# Sus scrofa Family with sequence similarity 162 member B (FAM162B)

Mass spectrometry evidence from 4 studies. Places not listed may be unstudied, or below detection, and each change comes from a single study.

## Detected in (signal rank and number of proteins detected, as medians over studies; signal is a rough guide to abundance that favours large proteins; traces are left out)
  lung  no. 1800 of 4600 (1 study)
  lung upper lobe  no. 1800 of 2900 (1 study)
  endometrium  no. 2500 of 5100 (1 study)
  lung lower lobe  no. 2100 of 3200 (1 study)
  pituitary gland  no. 3400 of 6400 (1 study)